== pyrI (Aspartate carbamoyltransferase regulatory chain) in Bacteroides thetaiotaomicron ==

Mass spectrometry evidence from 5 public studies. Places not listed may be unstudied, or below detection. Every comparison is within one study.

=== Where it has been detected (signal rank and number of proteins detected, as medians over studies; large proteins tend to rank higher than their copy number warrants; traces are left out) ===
- cultured cells (Bacteroides thetaiotaomicron with Agathobacter rectalis)	#630 of 2000 (1 study)
- cultured cells	#680 of 1900 (4 studies, 420 to 710)

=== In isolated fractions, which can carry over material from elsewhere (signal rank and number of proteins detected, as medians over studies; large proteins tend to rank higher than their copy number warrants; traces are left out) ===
- cultured cells, membranes	#780 of 3200 (1 study)